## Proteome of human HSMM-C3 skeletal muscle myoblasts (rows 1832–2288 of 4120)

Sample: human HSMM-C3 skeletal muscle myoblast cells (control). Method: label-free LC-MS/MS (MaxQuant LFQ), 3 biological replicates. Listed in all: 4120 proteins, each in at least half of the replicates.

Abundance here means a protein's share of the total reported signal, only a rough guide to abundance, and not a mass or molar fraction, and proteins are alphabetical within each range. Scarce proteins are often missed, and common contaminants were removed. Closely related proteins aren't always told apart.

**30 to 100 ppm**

| gene | name |
| --- | --- |
| ABCB7 | Iron-sulfur clusters transporter ABCB7, mitochondrial |
| ADAM10 | Disintegrin and metalloproteinase domain-containing protein 10 |
| ADD1 | Alpha-adducin |
| AGK | Acylglycerol kinase, mitochondrial |
| AIP | AH receptor-interacting protein |
| AKAP8 | A-kinase anchor protein 8 |
| AKR1A1 | Aldo-keto reductase family 1 member A1 |
| ALDH1L2 | Mitochondrial 10-formyltetrahydrofolate dehydrogenase |
| ALDH2 | Aldehyde dehydrogenase, mitochondrial |
| ALDOC | Fructose-bisphosphate aldolase C |
| ALG2 | Alpha-1,3/1,6-mannosyltransferase ALG2 |
| ALG5 | Dolichyl-phosphate beta-glucosyltransferase |
| ANO10 | Anoctamin-10 |
| AP1B1 | AP-1 complex subunit beta-1 |
| ARHGEF17 | Rho guanine nucleotide exchange factor 17 |
| ATF1 | Cyclic AMP-dependent transcription factor ATF-1 |
| ATOX1 | Copper transport protein ATOX1 |
| ATP2B4 | Plasma membrane calcium-transporting ATPase 4 |
| ATP6V1G1 | V-type proton ATPase subunit G 1 |
| ATXN10 | Ataxin-10 |
| ATXN2L | Ataxin-2-like protein |
| AUP1 | Lipid droplet-regulating VLDL assembly factor AUP1 |
| BAG6 | Large proline-rich protein BAG6 |
| BCS1L | Mitochondrial chaperone BCS1 |
| BLVRA | Biliverdin reductase A |
| BOP1 | Ribosome biogenesis protein BOP1 |
| BPNT2 | Golgi-resident adenosine 3',5'-bisphosphate 3'-phosphatase |
| CAPG | Macrophage-capping protein |
| CARHSP1 | Calcium-regulated heat-stable protein 1 |
| CARM1 | Histone-arginine methyltransferase CARM1 |
| CBX1 | Chromobox protein homolog 1 |
| CDH15 | Cadherin-15 |
| CEP170 | Centrosomal protein of 170 kDa |
| CHCHD5 | Coiled-coil-helix-coiled-coil-helix domain-containing protein 5 |
| CHID1 | Chitinase domain-containing protein 1 |
| CHMP4B | Charged multivesicular body protein 4b |
| CHMP7 | Charged multivesicular body protein 7 |
| CISD1 | CDGSH iron-sulfur domain-containing protein 1 |
| CKAP2 | Cytoskeleton-associated protein 2 |
| CLPTM1L | Lipid scramblase CLPTM1L |
| CLTB | Clathrin light chain B |
| CMC2 | COX assembly mitochondrial protein 2 homolog |
| CMPK1 | UMP-CMP kinase |
| CNPY4 | Protein canopy homolog 4 |
| COPS7B | COP9 signalosome complex subunit 7b |
| COPS8 | COP9 signalosome complex subunit 8 |
| COPZ1 | Coatomer subunit zeta-1 |
| COX7C | Cytochrome c oxidase subunit 7C, mitochondrial |
| CPOX | Oxygen-dependent coproporphyrinogen-III oxidase, mitochondrial |
| CRELD2 | Protein disulfide isomerase CRELD2 |
| CRIP2 | Cysteine-rich protein 2 |
| CSNK2A2 | Casein kinase II subunit alpha' |
| CSNK2B | Casein kinase II subunit beta |
| CSTF2 | Cleavage stimulation factor subunit 2 |
| CYP20A1 | Cytochrome P450 20A1 |
| CYP51A1 | Lanosterol 14-alpha demethylase |
| DBT | Lipoamide acyltransferase component of branched-chain alpha-keto acid dehydrogenase complex, mitochondrial |
| DCXR | L-xylulose reductase |
| DDAH2 | Putative hydrolase DDAH2 |
| DDT/DDTL | D-dopachrome decarboxylase |
| DIS3L2 | DIS3-like exonuclease 2 |
| DLG1 | Disks large homolog 1 |
| DNAJB4 | DnaJ homolog subfamily B member 4 |
| DNAJC19 | Mitochondrial import inner membrane translocase subunit TIM14 |
| DOCK10 | Dedicator of cytokinesis protein 10 |
| DPY19L1 | Protein C-mannosyl-transferase DPY19L1 |
| DRG1 | Developmentally-regulated GTP-binding protein 1 |
| DYNC1LI2 | Cytoplasmic dynein 1 light intermediate chain 2 |
| EBF3/EBF4 | Transcription factor COE3 |
| EDC4 | Enhancer of mRNA-decapping protein 4 |
| EED | Polycomb protein EED |
| EEF1E1 | Eukaryotic translation elongation factor 1 epsilon-1 |
| ELOVL1 | Very long chain fatty acid elongase 1 |
| ELOVL5 | Very long chain fatty acid elongase 5 |
| ETF1 | Eukaryotic peptide chain release factor subunit 1 |
| EXOSC1 | Exosome complex component CSL4 |
| EXOSC4 | Exosome complex component RRP41 |
| EXOSC5 | Exosome complex component RRP46 |
| EXOSC7 | Exosome complex component RRP42 |
| EXOSC9 | Exosome complex component RRP45 |
| FKBP1A | Peptidyl-prolyl cis-trans isomerase FKBP1A |
| FOXK1 | Forkhead box protein K1 |
| GADD45GIP1 | Large ribosomal subunit protein mL64 |
| GFPT2 | Glutamine--fructose-6-phosphate aminotransferase [isomerizing] 2 |
| GIGYF2 | GRB10-interacting GYF protein 2 |
| GLOD4 | Glyoxalase domain-containing protein 4 |
| GLRX5 | Glutaredoxin-related protein 5, mitochondrial |
| GNA13 | Guanine nucleotide-binding protein subunit alpha-13 |
| GNAI3 | Guanine nucleotide-binding protein G(i) subunit alpha-3 |
| GNB4 | Guanine nucleotide-binding protein subunit beta-4 |
| GNL2 | Nucleolar GTP-binding protein 2 |
| GOLGA3 | Golgin subfamily A member 3 |
| GOLGA5 | Golgin subfamily A member 5 |
| GORASP2 | Golgi reassembly-stacking protein 2 |
| GOSR1 | Golgi SNAP receptor complex member 1 |
| GOT1 | Aspartate aminotransferase, cytoplasmic |
| GOT2 | Aspartate aminotransferase, mitochondrial |
| GPAA1 | GPI-anchor transamidase component GPAA1 |
| GPX4 | Phospholipid hydroperoxide glutathione peroxidase GPX4 |
| GTF3C1 | General transcription factor 3C polypeptide 1 |
| HARS2 | Histidine--tRNA ligase, mitochondrial |
| HELLS | Lymphoid-specific helicase |
| HGS | Hepatocyte growth factor-regulated tyrosine kinase substrate |
| HSDL1 | Inactive hydroxysteroid dehydrogenase-like protein 1 |
| HSPBP1 | Hsp70-binding protein 1 |
| IGF2BP1 | Insulin-like growth factor 2 mRNA-binding protein 1 |
| INTS3 | Integrator complex subunit 3 |
| IPO4 | Importin-4 |
| JAGN1 | Protein jagunal homolog 1 |
| KPNA3 | Importin subunit alpha-4 |
| LACTB | Serine beta-lactamase-like protein LACTB, mitochondrial |
| LAMTOR1 | Ragulator complex protein LAMTOR1 |
| LANCL1 | Glutathione S-transferase LANCL1 |
| LARP7 | La-related protein 7 |
| LAS1L | Ribosomal biogenesis protein LAS1L |
| LCLAT1 | Lysocardiolipin acyltransferase 1 |
| LIN7C | Protein lin-7 homolog C |
| LMAN2L | VIP36-like protein |
| LPXN | Leupaxin |
| LRRFIP1 | Leucine-rich repeat flightless-interacting protein 1 |
| LSM3 | U6 snRNA-associated Sm-like protein LSm3 |
| LYPLA1 | Acyl-protein thioesterase 1 |
| LYRM7 | Complex III assembly factor LYRM7 |
| MAIP1 | m-AAA protease-interacting protein 1, mitochondrial |
| MAT2B | Methionine adenosyltransferase 2 subunit beta |
| MCCC1 | Methylcrotonoyl-CoA carboxylase subunit alpha, mitochondrial |
| MCTS1 | Malignant T-cell-amplified sequence 1 |
| MDC1 | Mediator of DNA damage checkpoint protein 1 |
| MFF | Mitochondrial fission factor |
| MFN2 | Mitofusin-2 |
| MGAT1 | Alpha-1,3-mannosyl-glycoprotein 2-beta-N-acetylglucosaminyltransferase |
| MGST3 | Glutathione S-transferase 3, mitochondrial |
| MICU2 | Calcium uptake protein 2, mitochondrial |
| MIPEP | Mitochondrial intermediate peptidase |
| MPC1 | Mitochondrial pyruvate carrier 1 |
| MPRIP | Myosin phosphatase Rho-interacting protein |
| MRE11 | Double-strand break repair protein MRE11 |
| MRPL1 | Large ribosomal subunit protein uL1m |
| MRPL14 | Large ribosomal subunit protein uL14m |
| MRPL28 | Large ribosomal subunit protein bL28m |
| MRPL3 | Large ribosomal subunit protein uL3m |
| MRPL38 | Large ribosomal subunit protein mL38 |
| MRPL40 | Large ribosomal subunit protein mL40 |
| MRPL41 | Large ribosomal subunit protein mL41 |
| MRPL48 | Large ribosomal subunit protein mL48 |
| MRPL50 | Large ribosomal subunit protein mL50 |
| MRPS18A | Large ribosomal subunit protein mL66 |
| MRPS6 | Small ribosomal subunit protein bS6m |
| MT-ATP8 | ATP synthase F(0) complex subunit 8 |
| MTAP | S-methyl-5'-thioadenosine phosphorylase |
| MTPN | Myotrophin |
| MYG1 | MYG1 exonuclease |
| NAA10 | N-alpha-acetyltransferase 10 |
| NAGK | N-acetyl-D-glucosamine kinase |
| NCAPH | Condensin complex subunit 2 |
| NDC1 | Nucleoporin NDC1 |
| NDUFA12 | NADH dehydrogenase [ubiquinone] 1 alpha subcomplex subunit 12 |
| NDUFAF4 | NADH dehydrogenase [ubiquinone] 1 alpha subcomplex assembly factor 4 |
| NDUFB4 | NADH dehydrogenase [ubiquinone] 1 beta subcomplex subunit 4 |
| NDUFB6 | NADH dehydrogenase [ubiquinone] 1 beta subcomplex subunit 6 |
| NDUFB7 | NADH dehydrogenase [ubiquinone] 1 beta subcomplex subunit 7 |
| NDUFS6 | NADH dehydrogenase [ubiquinone] iron-sulfur protein 6, mitochondrial |
| NDUFS7 | NADH dehydrogenase [ubiquinone] iron-sulfur protein 7, mitochondrial |
| NDUFV2 | NADH dehydrogenase [ubiquinone] flavoprotein 2, mitochondrial |
| NFU1 | NFU1 iron-sulfur cluster scaffold homolog, mitochondrial |
| NIFK | MKI67 FHA domain-interacting nucleolar phosphoprotein |
| NIP7 | 60S ribosome subunit biogenesis protein NIP7 homolog |
| NIPSNAP2 | Protein NipSnap homolog 2 |
| NOC3L | Nucleolar complex protein 3 homolog |
| NOL9 | Polynucleotide 5'-hydroxyl-kinase NOL9 |
| NOTCH2 | Neurogenic locus notch homolog protein 2 |
| NPM3 | Nucleoplasmin-3 |
| NR2F2 | COUP transcription factor 2 |
| NRDC | Nardilysin |
| NSFL1C | NSFL1 cofactor p47 |
| NUCKS1 | Nuclear ubiquitous casein and cyclin-dependent kinase substrate 1 |
| NUDT5 | ADP-sugar pyrophosphatase |
| NUP88 | Nuclear pore complex protein Nup88 |
| NUTF2 | Nuclear transport factor 2 |
| NXF1 | Nuclear RNA export factor 1 |
| OGA | Protein O-GlcNAcase |
| P3H4 | Endoplasmic reticulum protein SC65 |
| PAK1IP1 | p21-activated protein kinase-interacting protein 1 |
| PAPSS1 | Bifunctional 3'-phosphoadenosine 5'-phosphosulfate synthase 1 |
| PBK | Lymphokine-activated killer T-cell-originated protein kinase |
| PDE12 | 2',5'-phosphodiesterase 12 |
| PDP1 | [Pyruvate dehydrogenase [acetyl-transferring]]-phosphatase 1, mitochondrial |
| PDPR | Pyruvate dehydrogenase phosphatase regulatory subunit, mitochondrial |
| PFDN1 | Prefoldin subunit 1 |
| PFDN2 | Prefoldin subunit 2 |
| PFKM | ATP-dependent 6-phosphofructokinase, muscle type |
| PGM1 | Phosphoglucomutase-1 |
| PGM3 | Phosphoacetylglucosamine mutase |
| PHC2 | Polyhomeotic-like protein 2 |
| PHF6 | PHD finger protein 6 |
| PHPT1 | 14 kDa phosphohistidine phosphatase |
| PLCB3 | 1-phosphatidylinositol 4,5-bisphosphate phosphodiesterase beta-3 |
| PLSCR1 | Phospholipid scramblase 1 |
| PNP | Purine nucleoside phosphorylase |
| POFUT2 | GDP-fucose protein O-fucosyltransferase 2 |
| POLD1 | DNA polymerase delta catalytic subunit |
| POLR2C | DNA-directed RNA polymerase II subunit RPB3 |
| POLR2E | DNA-directed RNA polymerases I, II, and III subunit RPABC1 |
| PPHLN1 | Periphilin-1 |
| PPP2R5D | Serine/threonine-protein phosphatase 2A 56 kDa regulatory subunit delta isoform |
| PROCR | Endothelial protein C receptor |
| PRPS2 | Ribose-phosphate pyrophosphokinase 2 |
| PTMS | Parathymosin |
| PTRH2 | Peptidyl-tRNA hydrolase 2, mitochondrial |
| PUM3 | Pumilio homolog 3 |
| PURB | Transcriptional regulator protein Pur-beta |
| RAB39A | Ras-related protein Rab-39A |
| RAVER1 | Ribonucleoprotein PTB-binding 1 |
| RBBP5 | Retinoblastoma-binding protein 5 |
| RBM42 | RNA-binding protein 42 |
| RDH14 | Retinol dehydrogenase 14 |
| RFC1 | Replication factor C subunit 1 |
| RFC5 | Replication factor C subunit 5 |
| RPA2 | Replication protein A 32 kDa subunit |
| RPA3 | Replication protein A 14 kDa subunit |
| RPL26L1 | Ribosomal protein uL24-like |
| RPS27L | Ribosomal protein eS27-like |
| RRP9 | U3 small nucleolar RNA-interacting protein 2 |
| RSF1 | Remodeling and spacing factor 1 |
| RTTN | Rotatin |
| SCO1 | Protein SCO1 homolog, mitochondrial |
| SDF4 | 45 kDa calcium-binding protein |
| SEC24C | Protein transport protein Sec24C |
| SEC24D | Protein transport protein Sec24D |
| SEC61G | Protein transport protein Sec61 subunit gamma |
| SEPTIN10 | Septin-10 |
| SGCD | Delta-sarcoglycan |
| SH3GLB1 | Endophilin-B1 |
| SLC16A1 | Monocarboxylate transporter 1 |
| SLC27A4 | Long-chain fatty acid transport protein 4 |
| SLC2A3/SLC2A14 | Solute carrier family 2, facilitated glucose transporter member 3 |
| SLC35B2 | Adenosine 3'-phospho 5'-phosphosulfate transporter 1 |
| SMARCD1 | SWI/SNF-related matrix-associated actin-dependent regulator of chromatin subfamily D member 1 |
| SMS | Spermine synthase |
| SNAP23 | Synaptosomal-associated protein 23 |
| SNTB2 | Beta-2-syntrophin |
| SNX1 | Sorting nexin-1 |
| SNX12 | Sorting nexin-12 |
| SNX2 | Sorting nexin-2 |
| SPAG9 | C-Jun-amino-terminal kinase-interacting protein 4 |
| SQSTM1 | Sequestosome-1 |
| SRM | Spermidine synthase |
| STAG1 | Cohesin subunit SA-1 |
| STUB1 | E3 ubiquitin-protein ligase CHIP |
| STX4 | Syntaxin-4 |
| STX7 | Syntaxin-7 |
| SUGP2 | SURP and G-patch domain-containing protein 2 |
| SUGT1 | Protein SGT1 homolog |
| SURF6 | Surfeit locus protein 6 |
| SYNE2 | Nesprin-2 |
| SYNJ2BP | Synaptojanin-2-binding protein |
| TARS2 | Threonine--tRNA ligase, mitochondrial |
| TEX264 | Testis-expressed protein 264 |
| TGOLN2 | Trans-Golgi network integral membrane protein 2 |
| TIMM10 | Mitochondrial import inner membrane translocase subunit Tim10 |
| TIMP1 | Metalloproteinase inhibitor 1 |
| TMA7 | Translation machinery-associated protein 7 |
| TMEM205 | Transmembrane protein 205 |
| TMEM245 | Transmembrane protein 245 |
| TOMM20 | Mitochondrial import receptor subunit TOM20 homolog |
| TOR1A | Torsin-1A |
| TOR1B | Torsin-1B |
| TRIM25 | E3 ubiquitin/ISG15 ligase TRIM25 |
| TRIP13 | Pachytene checkpoint protein 2 homolog |
| TRIP6 | Thyroid receptor-interacting protein 6 |
| TSNAX | Translin-associated protein X |
| TTN | Titin |
| TUBGCP2 | Gamma-tubulin complex component 2 |
| TWF2 | Twinfilin-2 |
| TXNDC17 | Thioredoxin domain-containing protein 17 |
| UBE2G2 | Ubiquitin-conjugating enzyme E2 G2 |
| UBE2M | NEDD8-conjugating enzyme Ubc12 |
| UBE2V2 | Ubiquitin-conjugating enzyme E2 variant 2 |
| UBE2Z | Ubiquitin-conjugating enzyme E2 Z |
| UBQLN1 | Ubiquilin-1 |
| UBQLN4 | Ubiquilin-4 |
| USP9X/USP9Y | Ubiquitin carboxyl-terminal hydrolase 9X |
| UTP18 | U3 small nucleolar RNA-associated protein 18 homolog |
| UTP20 | Small subunit processome component 20 homolog |
| VASP | Vasodilator-stimulated phosphoprotein |
| VPS45 | Vacuolar protein sorting-associated protein 45 |
| WDHD1 | WD repeat and HMG-box DNA-binding protein 1 |
| WDR26 | WD repeat-containing protein 26 |
| WLS | Protein wntless homolog |
| XPNPEP1 | Xaa-Pro aminopeptidase 1 |
| YARS2 | Tyrosine--tRNA ligase, mitochondrial |
| YTHDC1 | YTH domain-containing protein 1 |
| YTHDF2 | YTH domain-containing family protein 2 |
| ZFPL1 | Zinc finger protein-like 1 |
| ZMYM3 | Zinc finger MYM-type protein 3 |
| ZNF207 | BUB3-interacting and GLEBS motif-containing protein ZNF207 |
| ZNF512 | Zinc finger protein 512 |

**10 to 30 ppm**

| gene name | protein |
| --- | --- |
| ABHD12 | Lysophosphatidylserine lipase ABHD12 |
| ACBD5 | Acyl-CoA-binding domain-containing protein 5 |
| ACSL1 | Long-chain-fatty-acid--CoA ligase 1 |
| ACSS3 | Acyl-CoA synthetase short-chain family member 3, mitochondrial |
| AHCYL1 | S-adenosylhomocysteine hydrolase-like protein 1 |
| AK5 | Adenylate kinase isoenzyme 5 |
| ALDH4A1 | Delta-1-pyrroline-5-carboxylate dehydrogenase, mitochondrial |
| ANAPC7 | Anaphase-promoting complex subunit 7 |
| AP3B1 | AP-3 complex subunit beta-1 |
| ARHGEF18 | Rho guanine nucleotide exchange factor 18 |
| ARL3 | ADP-ribosylation factor-like protein 3 |
| ARL6IP6 | ADP-ribosylation factor-like protein 6-interacting protein 6 |
| ARMCX1 | Armadillo repeat-containing X-linked protein 1 |
| ATP6V0A1 | V-type proton ATPase 116 kDa subunit a 1 |
| ATP6V1C1 | V-type proton ATPase subunit C 1 |
| B3GAT3 | Galactosylgalactosylxylosylprotein 3-beta-glucuronosyltransferase 3 |
| BCCIP | BRCA2 and CDKN1A-interacting protein |
| BCKDHB | 2-oxoisovalerate dehydrogenase subunit beta, mitochondrial |
| BCKDK | Branched-chain alpha-ketoacid dehydrogenase kinase |
| BIN1 | Myc box-dependent-interacting protein 1 |
| CARD19 | Caspase recruitment domain-containing protein 19 |
| CBR3 | Carbonyl reductase [NADPH] 3 |
| CENPF | Centromere protein F |
| CISD2 | CDGSH iron-sulfur domain-containing protein 2 |
| CLCC1 | Chloride channel CLIC-like protein 1 |
| CLINT1 | Clathrin interactor 1 |
| CMAS | N-acylneuraminate cytidylyltransferase |
| COA7 | Cytochrome c oxidase assembly factor 7 |
| COPS7A | COP9 signalosome complex subunit 7a |
| CTDSPL2 | CTD small phosphatase-like protein 2 |
| CUL4A | Cullin-4A |
| DAG1 | Dystroglycan 1 |
| DCTN3 | Dynactin subunit 3 |
| DDX56 | Probable ATP-dependent RNA helicase DDX56 |
| DHX16 | Pre-mRNA-splicing factor ATP-dependent RNA helicase DHX16 |
| DNAJB12 | DnaJ homolog subfamily B member 12 |
| DNAJC11 | DnaJ homolog subfamily C member 11 |
| DNAJC2 | DnaJ homolog subfamily C member 2 |
| DYNLT1 | Dynein light chain Tctex-type 1 |
| EFL1 | Elongation factor-like GTPase 1 |
| EHD4 | EH domain-containing protein 4 |
| EIF2A | Eukaryotic translation initiation factor 2A |
| EIF4A2 | Eukaryotic initiation factor 4A-II |
| EMC8 | ER membrane protein complex subunit 8 |
| ENDOD1 | Endonuclease domain-containing 1 protein |
| ERBIN | Erbin |
| FADS1 | Acyl-CoA (8-3)-desaturase |
| FADS3 | Fatty acid desaturase 3 |
| FAU | Ubiquitin-like FUBI-ribosomal protein eS30 fusion protein |
| FHL1 | Four and a half LIM domains protein 1 |
| GEMIN5 | Gem-associated protein 5 |
| GREM1 | Gremlin-1 |
| GRWD1 | Glutamate-rich WD repeat-containing protein 1 |
| GSTM1 | Glutathione S-transferase Mu 1 |
| H2AX | Histone H2AX |
| HACD2 | Very-long-chain (3R)-3-hydroxyacyl-CoA dehydratase 2 |
| HDHD5 | Haloacid dehalogenase-like hydrolase domain-containing 5 |
| KIF22 | Kinesin-like protein KIF22 |
| LAMB2 | Laminin subunit beta-2 |
| LIG3 | DNA ligase 3 |
| LPP | Lipoma-preferred partner |
| LRCH3 | DISP complex protein LRCH3 |
| LYAR | Cell growth-regulating nucleolar protein |
| MAD2L1 | Mitotic spindle assembly checkpoint protein MAD2A |
| MAK16 | Protein MAK16 homolog |
| MAP1A | Microtubule-associated protein 1A |
| MGAT2 | Alpha-1,6-mannosyl-glycoprotein 2-beta-N-acetylglucosaminyltransferase |
| MGME1 | Mitochondrial genome maintenance exonuclease 1 |
| MMGT1 | ER membrane protein complex subunit 5 |
| MOV10 | Helicase MOV-10 |
| MPG | DNA-3-methyladenine glycosylase |
| MRPL27 | Large ribosomal subunit protein bL27m |
| MRPS16 | Small ribosomal subunit protein bS16m |
| MRPS35 | Small ribosomal subunit protein mS35 |
| MT-ATP6 | ATP synthase F(0) complex subunit a |
| MYL9 | Myosin regulatory light polypeptide 9 |
| MYO5A | Unconventional myosin-Va |
| NAGA | Alpha-N-acetylgalactosaminidase |
| NAPG | Gamma-soluble NSF attachment protein |
| NCAPG2 | Condensin-2 complex subunit G2 |
| NDUFA2 | NADH dehydrogenase [ubiquinone] 1 alpha subcomplex subunit 2 |
| NDUFC2 | NADH dehydrogenase [ubiquinone] 1 subunit C2 |
| NECTIN2 | Nectin-2 |
| NEDD8 | Ubiquitin-like protein NEDD8 |
| NELFB | Negative elongation factor B |
| NFIC | Nuclear factor 1 C-type |
| NFYB | Nuclear transcription factor Y subunit beta |
| NIT1 | Deaminated glutathione amidase |
| NME3 | Nucleoside diphosphate kinase 3 |
| NOP10 | H/ACA ribonucleoprotein complex subunit 3 |
| NRAS | GTPase NRas |
| OS9 | Protein OS-9 |
| PAFAH1B2 | Platelet-activating factor acetylhydrolase IB subunit alpha2 |
| PCNP | PEST proteolytic signal-containing nuclear protein |
| PDHX | Pyruvate dehydrogenase protein X component, mitochondrial |
| PI4K2A | Phosphatidylinositol 4-kinase type 2-alpha |
| PLAU | Urokinase-type plasminogen activator |
| POGLUT1 | Protein O-glucosyltransferase 1 |
| POLR1A | DNA-directed RNA polymerase I subunit RPA1 |
| POLR2H | DNA-directed RNA polymerases I, II, and III subunit RPABC3 |
| PPFIBP1 | Liprin-beta-1 |
| PPOX | Protoporphyrinogen oxidase |
| PPP4R3A | Serine/threonine-protein phosphatase 4 regulatory subunit 3A |
| PPP5C | Serine/threonine-protein phosphatase 5 |
| PREB | Guanine nucleotide-exchange factor SEC12 |
| PREP | Prolyl endopeptidase |
| PRKRA | Interferon-inducible double-stranded RNA-dependent protein kinase activator A |
| PSMB9 | Proteasome subunit beta type-9 |
| PTPN11 | Tyrosine-protein phosphatase non-receptor type 11 |
| PWP1 | Periodic tryptophan protein 1 homolog |
| RAB3GAP1 | Rab3 GTPase-activating protein catalytic subunit |
| RAP2B | Ras-related protein Rap-2b |
| RARS2 | Probable arginine--tRNA ligase, mitochondrial |
| RBM27 | RNA-binding protein 27 |
| RHOT1 | Mitochondrial Rho GTPase 1 |
| RMDN3 | Regulator of microtubule dynamics protein 3 |
| RPL39P5/RPL39 | Putative ribosomal protein eL39-like 5 |
| RPP30 | Ribonuclease P protein subunit p30 |
| RRS1 | Ribosome biogenesis regulatory protein homolog |
| RSU1 | Ras suppressor protein 1 |
| RYBP | RING1 and YY1-binding protein |
| SCAF4 | SR-related and CTD-associated factor 4 |
| SCAMP2 | Secretory carrier-associated membrane protein 2 |
| SCAMP4 | Secretory carrier-associated membrane protein 4 |
| SCO2 | Protein SCO2 homolog, mitochondrial |
| SDHAF2 | Succinate dehydrogenase assembly factor 2, mitochondrial |
| SDHC | Succinate dehydrogenase cytochrome b560 subunit, mitochondrial |
| SELENOF | Selenoprotein F |
| SERPINB6 | Serpin B6 |
| SIL1 | Nucleotide exchange factor SIL1 |
| SKIC2 | Superkiller complex protein 2 |
| SLC39A7 | Zinc transporter SLC39A7 |
| SPRYD4 | SPRY domain-containing protein 4 |
| SRI | Sorcin |
| STEAP3 | Metalloreductase STEAP3 |
| STIM1 | Stromal interaction molecule 1 |
| STXBP1 | Syntaxin-binding protein 1 |
| TERF2 | Telomeric repeat-binding factor 2 |
| TEX2 | Testis-expressed protein 2 |
| THOC5 | THO complex subunit 5 |
| THYN1 | Thymocyte nuclear protein 1 |
| TIMM8B | Mitochondrial import inner membrane translocase subunit Tim8 B |
| TMEM97 | Sigma intracellular receptor 2 |
| TMT1A | Thiol S-methyltransferase TMT1A |
| TNS3 | Tensin-3 |
| TPM1 | Tropomyosin alpha-1 chain |
| TRIAP1 | TP53-regulated inhibitor of apoptosis 1 |
| TRIM16 | Tripartite motif-containing protein 16 |
| TRIO | Triple functional domain protein |
| TSR2 | Pre-rRNA-processing protein TSR2 homolog |
| UACA | Uveal autoantigen with coiled-coil domains and ankyrin repeats |
| UMPS | Uridine 5'-monophosphate synthase |
| UQCR10 | Cytochrome b-c1 complex subunit 9 |
| UTP14A | U3 small nucleolar RNA-associated protein 14 homolog A |
| VBP1 | Prefoldin subunit 3 |
| VIRMA | Protein virilizer homolog |
| VPS26A | Vacuolar protein sorting-associated protein 26A |
| YES1 | Tyrosine-protein kinase Yes |
| YIF1A | Protein YIF1A |
| ZRANB2 | Zinc finger Ran-binding domain-containing protein 2 |